# Saccharomyces cerevisiae Protein HMF1 (HMF1)

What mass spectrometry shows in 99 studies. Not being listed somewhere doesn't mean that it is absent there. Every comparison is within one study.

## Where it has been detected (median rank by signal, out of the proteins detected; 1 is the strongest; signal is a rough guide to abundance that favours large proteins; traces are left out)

colonies | rank 100 of 2500 (1 study)
cultured cells | rank 440 of 2800 (91 studies, middle half 310 to 590)
meiotic cells | rank 490 of 2600 (1 study)

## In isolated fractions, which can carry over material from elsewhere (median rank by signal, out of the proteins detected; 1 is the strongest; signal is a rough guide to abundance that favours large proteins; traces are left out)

cultured cells, soluble fraction | rank 350 of 2700 (3 studies, 350 to 540)
cultured cells, cytosol | rank 370 of 2600 (1 study)
cultured cells, mitochondria | rank 760 of 3300 (2 studies, 420 to 1100)

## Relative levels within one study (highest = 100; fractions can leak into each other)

fractions of cultured cells: whole 100, crude membranes 17, carbonate-washed membranes 15, ER membranes, Rtn1 immunoisolation 3
fractions of cultured cells: cytosol 100, 3,000 g pellet 26, 12,000 g pellet 21, 1,000 g pellet 20, down to 78,000 g pellet 6

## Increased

ups1Δ vs wild type — Saccharomyces cerevisiae cells grown in synthetic complete glucose medium — 1.7x (n=4)
Hsf1 depletion with Msn2/Msn4 deletion vs wild type, at 37 °C for 60 min — Saccharomyces cerevisiae cells — 2.4x (n=3)
Hsf1 depletion with Msn2/Msn4 deletion vs wild type, at 42 °C for 60 min — Saccharomyces cerevisiae cells — 2x (n=3)
Hsf1 depletion with Msn2/Msn4 deletion vs control strain, at 42 °C for 30 min — Saccharomyces cerevisiae anchor-away strain cells — 1.7x (n=3)
desiccated and rehydrated soluble fraction vs total lysate — clarified lysate of Saccharomyces cerevisiae BY4742 cells from log-phase culture — 3.2x (n=3)
prior heat shock vs no heat shock, 1 h glucose starvation — haploid Saccharomyces cerevisiae cells grown in SCD medium — 1.8x (n=4)
37 °C vs 23 °C in wild type — mitochondria isolated from Saccharomyces cerevisiae YPH499 cells — 1.5x (n=4)

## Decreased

42 °C for 30 min then recovery at 25 °C vs 25 °C — soluble fraction of Saccharomyces cerevisiae cultures — 2x (n=3)
12 °C vs 30 °C — Saccharomyces cerevisiae bioethanol strain Ethanol Red grown in anaerobic glucose-limited chemostats — 4.7x (n=3)
41°C for 4 h vs 25°C, in wild-type — Saccharomyces cerevisiae BY4741 cells grown in YPD — 1.8x (n=3)
pho81 deletion vs wild type, both under phosphate starvation — Saccharomyces cerevisiae W303-derived yeast cells — 1.8x (n=3)
atg13 pho81 double deletion vs wild type, both under phosphate starvation — Saccharomyces cerevisiae W303-derived yeast cells — 1.7x (n=3)

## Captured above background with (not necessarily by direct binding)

HA-PUB1 mutant N pull-down vs background control pull-down — anti-HA pull-downs from Saccharomyces cerevisiae cell lysates — quantified only in PUB1 mutant N (n=5)